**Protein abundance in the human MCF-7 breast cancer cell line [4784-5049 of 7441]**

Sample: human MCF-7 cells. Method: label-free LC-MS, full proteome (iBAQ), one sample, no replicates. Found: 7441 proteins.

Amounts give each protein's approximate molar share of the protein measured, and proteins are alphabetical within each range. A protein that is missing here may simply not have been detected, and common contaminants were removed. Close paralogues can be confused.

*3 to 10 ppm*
AAAS (Aladin)
AAK1 (AP2-associated protein kinase 1)
ACTR6 (Actin-related protein 6)
ADAM17 (Disintegrin and metalloproteinase domain-containing protein 17)
ADCK1 (AarF domain-containing protein kinase 1)
AGAP1 (Arf-GAP with GTPase, ANK repeat and PH domain-containing protein 1)
AGGF1 (Angiogenic factor with G patch and FHA domains 1)
AMFR (E3 ubiquitin-protein ligase AMFR)
ANKZF1 (tRNA endonuclease ANKZF1)
ANO6 (Anoctamin-6)
APAF1 (Apoptotic protease-activating factor 1)
APPBP2 (Amyloid protein-binding protein 2)
ARHGAP10 (Rho GTPase-activating protein 10)
ARHGAP8 (Rho GTPase-activating protein 8)
ARID4B (AT-rich interactive domain-containing protein 4B)
ASAP1 (Arf-GAP with SH3 domain, ANK repeat and PH domain-containing protein 1)
ATAD1 (Outer mitochondrial transmembrane helix translocase)
ATG101 (Autophagy-related protein 101)
ATG13 (Autophagy-related protein 13)
ATRIP (ATR-interacting protein)
B4GAT1 (Beta-1,4-glucuronyltransferase 1)
BLOC1S3 (Biogenesis of lysosome-related organelles complex 1 subunit 3)
BSDC1 (BSD domain-containing protein 1)
BSPRY (B box and SPRY domain-containing protein)
C18orf21 (UPF0711 protein C18orf21)
CACNA2D1 (Voltage-dependent calcium channel subunit alpha-2/delta-1)
CAMKMT (Calmodulin-lysine N-methyltransferase)
CBFB (Core-binding factor subunit beta)
CCDC91 (Coiled-coil domain-containing protein 91)
CD151 (CD151 antigen)
CDC25C (M-phase inducer phosphatase 3)
CDC42EP5 (Cdc42 effector protein 5)
CDK19 (Cyclin-dependent kinase 19)
CDR2L (Cerebellar degeneration-related protein 2-like)
CENPM (Centromere protein M)
CEP170 (Centrosomal protein of 170 kDa)
CEP85 (Centrosomal protein of 85 kDa)
CHAF1B (Chromatin assembly factor 1 subunit B)
CHEK1 (Serine/threonine-protein kinase Chk1)
CHN1 (N-chimaerin)
CHST14 (Carbohydrate sulfotransferase 14)
CLASRP (CLK4-associating serine/arginine rich protein)
CLK3 (Dual specificity protein kinase CLK3)
CPD (Carboxypeptidase D)
CSTF2T (Cleavage stimulation factor subunit 2 tau variant)
CTSZ (Cathepsin Z)
CXXC5 (CXXC-type zinc finger protein 5)
DDX11/DDX11L8 (ATP-dependent DNA helicase DDX11)
DERL2 (Derlin-2)
DHX35 (Probable ATP-dependent RNA helicase DHX35)
DIAPH2 (Protein diaphanous homolog 2)
DPH2 (2-(3-amino-3-carboxypropyl)histidine synthase subunit 2)
DPY19L4 (Probable C-mannosyltransferase DPY19L4)
DPYSL4 (Dihydropyrimidinase-related protein 4)
DTL (Denticleless protein homolog)
DYRK1A (Dual specificity tyrosine-phosphorylation-regulated kinase 1A)
EAPP (E2F-associated phosphoprotein)
EEIG2 (EEIG family member 2)
EFNB1 (Ephrin-B1)
EIF4ENIF1 (Eukaryotic translation initiation factor 4E transporter)
ELL (RNA polymerase II elongation factor ELL)
ELMO3 (Engulfment and cell motility protein 3)
EML1 (Echinoderm microtubule-associated protein-like 1)
ENPP4 (Bis(5'-adenosyl)-triphosphatase ENPP4)
ERBB3 (Receptor tyrosine-protein kinase erbB-3)
ERF (ETS domain-containing transcription factor ERF)
EXOC6B (Exocyst complex component 6B)
FAAH (Fatty-acid amide hydrolase 1)
FAM32A (Protein FAM32A)
FAM3A (Protein FAM3A)
FBXL19 (F-box/LRR-repeat protein 19)
FBXO46 (F-box only protein 46)
FCSK (L-fucose kinase)
FDX1 (Adrenodoxin, mitochondrial)
FLVCR1 (Choline/ethanolamine transporter FLVCR1)
FMNL1 (Formin-like protein 1)
FOCAD (Focadhesin)
FOXP4 (Forkhead box protein P4)
FZD7 (Frizzled-7)
GALNT7 (N-acetylgalactosaminyltransferase 7)
GDE1 (Glycerophosphodiester phosphodiesterase 1)
GDPD3 (Lysophospholipase D GDPD3)
GID8 (Glucose-induced degradation protein 8 homolog)
GNPTG (N-acetylglucosamine-1-phosphotransferase subunit gamma)
GPATCH8 (G patch domain-containing protein 8)
GPR89A/GPR89B (Golgi pH regulator A)
GPRIN3 (G protein-regulated inducer of neurite outgrowth 3)
GRAP2 (GRB2-related adapter protein 2)
H6PD (GDH/6PGL endoplasmic bifunctional protein)
HECTD4 (Probable E3 ubiquitin-protein ligase HECTD4)
HOXC10 (Homeobox protein Hox-C10)
HS2ST1 (Heparan sulfate 2-O-sulfotransferase 1)
IDUA (Alpha-L-iduronidase)
IMPA2 (Inositol monophosphatase 2)
ING4 (Inhibitor of growth protein 4)
IRX3 (Iroquois-class homeodomain protein IRX-3)
IRX5 (Iroquois-class homeodomain protein IRX-5)
ITCH (E3 ubiquitin-protein ligase Itchy homolog)
ITSN2 (Intersectin-2)
KANSL3 (KAT8 regulatory NSL complex subunit 3)
KAT8 (Histone acetyltransferase KAT8)
KBTBD2 (Kelch repeat and BTB domain-containing protein 2)
KCTD18 (BTB/POZ domain-containing protein KCTD18)
KDM1B (Lysine-specific histone demethylase 2)
KIF15 (Kinesin-like protein KIF15)
KLHL22 (Kelch-like protein 22)
KNSTRN (Small kinetochore-associated protein)
KYAT1 (Kynurenine--oxoglutarate transaminase 1)
LAMTOR4 (Ragulator complex protein LAMTOR4)
LETMD1 (LETM1 domain-containing protein 1)
LMCD1 (LIM and cysteine-rich domains protein 1)
LMX1B (LIM homeobox transcription factor 1-beta)
LRRC8A (Volume-regulated anion channel subunit LRRC8A)
LST1 (Leukocyte-specific transcript 1 protein)
MACF1 (Microtubule-actin cross-linking factor 1, isoforms 1/2/3/4/5)
MAP4K5 (Mitogen-activated protein kinase kinase kinase kinase 5)
MAPKAPK3 (MAP kinase-activated protein kinase 3)
MAPKAPK5 (MAP kinase-activated protein kinase 5)
MASTL (Serine/threonine-protein kinase greatwall)
MCUR1 (Mitochondrial calcium uniporter regulator 1)
MED6 (Mediator of RNA polymerase II transcription subunit 6)
MFN1 (Mitofusin-1)
MGST3 (Glutathione S-transferase 3, mitochondrial)
Mgu (Uroporphyrinogen-III synthase)
MIA2 (Melanoma inhibitory activity protein 2)
MICAL1 ([F-actin]-monooxygenase MICAL1)
MND1 (Meiotic nuclear division protein 1 homolog)
MRM1 (rRNA methyltransferase 1, mitochondrial)
MRM2 (rRNA methyltransferase 2, mitochondrial)
MSL1 (Male-specific lethal 1 homolog)
MTMR2 (Phosphatidylinositol-3,5-bisphosphate 3-phosphatase MTMR2)
MTMR6 (Phosphatidylinositol-3,5-bisphosphate 3-phosphatase MTMR6)
MYC (Myc proto-oncogene protein)
MZT1 (Mitotic-spindle organizing protein 1)
N4BP1 (NEDD4-binding protein 1)
NAALADL2 (Inactive N-acetylated-alpha-linked acidic dipeptidase-like protein 2)
NCAPH2 (Condensin-2 complex subunit H2)
NEMP1 (Nuclear envelope integral membrane protein 1)
NMT2 (Glycylpeptide N-tetradecanoyltransferase 2)
NOL11 (Nucleolar protein 11)
NOL6 (Nucleolar protein 6)
NRCAM (Neuronal cell adhesion molecule)
NSA2 (Ribosome biogenesis protein NSA2 homolog)
NSMAF (Protein FAN)
NSMCE1 (Non-structural maintenance of chromosomes element 1 homolog)
NT5E (5'-nucleotidase)
NTAQ1 (Protein N-terminal glutamine amidohydrolase)
NUP133 (Nuclear pore complex protein Nup133)
NUP160 (Nuclear pore complex protein Nup160)
NUP188 (Nucleoporin NUP188)
PBLD (Phenazine biosynthesis-like domain-containing protein)
PBX2 (Pre-B-cell leukemia transcription factor 2)
PCMTD1 (Protein-L-isoaspartate O-methyltransferase domain-containing protein 1)
PGGT1B (Geranylgeranyl transferase type-1 subunit beta)
PHF3 (PHD finger protein 3)
PHKG2 (Phosphorylase b kinase gamma catalytic chain, liver/testis isoform)
PI4K2B (Phosphatidylinositol 4-kinase type 2-beta)
PIGU (GPI-anchor transamidase component PIGU)
PIK3C2A (Phosphatidylinositol 4-phosphate 3-kinase C2 domain-containing subunit alpha)
PLPP2 (Phospholipid phosphatase 2)
PLPP6 (Polyisoprenoid diphosphate/phosphate phosphohydrolase PLPP6)
PLXNA1 (Plexin-A1)
PPM1H (Protein phosphatase 1H)
PPP1R16A (Protein phosphatase 1 regulatory subunit 16A)
PPP3CB (Serine/threonine-protein phosphatase 2B catalytic subunit beta isoform)
PROSER1 (Proline and serine-rich protein 1)
PROX1 (Prospero homeobox protein 1)
PRR12 (Proline-rich protein 12)
PSMC3IP (Homologous-pairing protein 2 homolog)
PSME4 (Proteasome activator complex subunit 4)
PTBP2 (Polypyrimidine tract-binding protein 2)
PTOV1 (Prostate tumor-overexpressed gene 1 protein)
PTPN12 (Tyrosine-protein phosphatase non-receptor type 12)
PUS7L (Pseudouridylate synthase PUS7L)
PWP2 (Periodic tryptophan protein 2 homolog)
QRSL1 (Glutamyl-tRNA(Gln) amidotransferase subunit A, mitochondrial)
RAB11FIP1 (Rab11 family-interacting protein 1)
RAB4A (Ras-related protein Rab-4A)
RAB4B (Ras-related protein Rab-4B)
RABEPK (Rab9 effector protein with kelch motifs)
RANBP6 (Ran-binding protein 6)
RAPH1 (Ras-associated and pleckstrin homology domains-containing protein 1)
RBM23 (Probable RNA-binding protein 23)
RCN2 (Reticulocalbin-2)
REEP3 (Receptor expression-enhancing protein 3)
REXO4 (RNA exonuclease 4)
RMI1 (RecQ-mediated genome instability protein 1)
ROGDI (Protein rogdi homolog)
RPS6KA4 (Ribosomal protein S6 kinase alpha-4)
RREB1 (Ras-responsive element-binding protein 1)
RRP36/ING2 (Ribosomal RNA processing protein 36 homolog)
RUSC1 (AP-4 complex accessory subunit RUSC1)
SECISBP2 (Selenocysteine insertion sequence-binding protein 2)
SEMA4B (Semaphorin-4B)
SETD7 (Histone-lysine N-methyltransferase SETD7)
SETDB1 (Histone-lysine N-methyltransferase SETDB1)
SGPP1 (Sphingosine-1-phosphate phosphatase 1)
SH3KBP1 (SH3 domain-containing kinase-binding protein 1)
SIAH1 (E3 ubiquitin-protein ligase SIAH1)
SINHCAF (SIN3-HDAC complex-associated factor)
SLC27A6 (Long-chain fatty acid transport protein 6)
SLC30A1 (Proton-coupled zinc antiporter SLC30A1)
SLC7A2 (Cationic amino acid transporter 2)
SMARCAD1 (SWI/SNF-related matrix-associated actin-dependent regulator of chromatin subfamily A containing DEAD/H box 1)
SMPD1 (Sphingomyelin phosphodiesterase)
SMUG1 (Single-strand selective monofunctional uracil DNA glycosylase)
SNCB/SNCA (Beta-synuclein)
SNCG (Gamma-synuclein)
SNX15 (Sorting nexin-15)
SNX33 (Sorting nexin-33)
SNX4 (Sorting nexin-4)
SORL1 (Sortilin-related receptor)
SPATA33 (Spermatogenesis-associated protein 33)
SPATS2 (Spermatogenesis-associated serine-rich protein 2)
SPATS2L (SPATS2-like protein)
SPDL1 (Protein Spindly)
SPTY2D1 (Protein SPT2 homolog)
SRCAP (Helicase SRCAP)
STX18 (Syntaxin-18)
SURF1 (Surfeit locus protein 1)
SYNJ2 (Synaptojanin-2)
SYP (Synaptophysin)
SYT1 (Synaptotagmin-1)
TACC1 (Transforming acidic coiled-coil-containing protein 1)
TAF6L (TAF6-like RNA polymerase II p300/CBP-associated factor-associated factor 65 kDa subunit 6L)
TEX2 (Testis-expressed protein 2)
TFB2M (Dimethyladenosine transferase 2, mitochondrial)
TIMM23/TIMM23B (Mitochondrial import inner membrane translocase subunit Tim23)
TJP1 (Tight junction protein 1)
TLK1 (Serine/threonine-protein kinase tousled-like 1)
TMCO4 (Transmembrane and coiled-coil domain-containing protein 4)
TMEM102 (Transmembrane protein 102)
TMEM120A (Transmembrane protein 120A)
TMEM222 (Transmembrane protein 222)
TMEM50A (Transmembrane protein 50A)
TMEM68 (DGAT1/2-independent enzyme synthesizing storage lipids)
TMOD1 (Tropomodulin-1)
TPP1 (Tripeptidyl-peptidase 1)
TRIM37 (E3 ubiquitin-protein ligase TRIM37)
TRIM4 (E3 ubiquitin-protein ligase TRIM4)
TRIP10 (Cdc42-interacting protein 4)
TSC22D1 (TSC22 domain family protein 1)
TSC22D3 (TSC22 domain family protein 3)
TSKU (Tsukushi)
TYRP1 (5,6-dihydroxyindole-2-carboxylic acid oxidase)
UBN2 (Ubinuclein-2)
UNC13D (Protein unc-13 homolog D)
UPK3BL1/UPK3BL2 (Uroplakin-3b-like protein 1)
URB1 (Nucleolar pre-ribosomal-associated protein 1)
USP13 (Ubiquitin carboxyl-terminal hydrolase 13)
USP38 (Ubiquitin carboxyl-terminal hydrolase 38)
VIRMA (Protein virilizer homolog)
VPS13A (Intermembrane lipid transfer protein VPS13A)
VTI1A (Vesicle transport through interaction with t-SNAREs homolog 1A)
WDR20 (WD repeat-containing protein 20)
WDR6 (tRNA (34-2'-O)-methyltransferase regulator WDR6)
WDR73 (Integrator complex assembly factor WDR73)
WFS1 (Wolframin)
ZBTB11 (Zinc finger and BTB domain-containing protein 11)
ZC2HC1A (Zinc finger C2HC domain-containing protein 1A)
ZFAND3 (AN1-type zinc finger protein 3)
ZKSCAN8 (Zinc finger protein with KRAB and SCAN domains 8)
ZNF281 (Zinc finger protein 281)
ZNF316 (Zinc finger protein 316)
ZNF384 (Zinc finger protein 384)
ZSWIM8 (Zinc finger SWIM domain-containing protein 8)